**mutS2, Endonuclease MutS2, Clostridioides difficile**

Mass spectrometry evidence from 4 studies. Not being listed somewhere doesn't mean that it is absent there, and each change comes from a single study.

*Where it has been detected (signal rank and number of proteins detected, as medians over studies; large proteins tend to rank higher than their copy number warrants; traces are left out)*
cultured cells (Clostridioides difficile with Agathobacter rectalis); rank 740 of 1700 (1 study)
cultured cells; rank 770 of 1600 (3 studies, 700 to 1100)

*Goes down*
co-culture with Bifidobacterium longum (separated by transwell membrane, 10 h) vs monoculture — Clostridioides difficile ATCC 9689 cells grown in RCM medium in a transwell bottom chamber — 7.4x (n=4)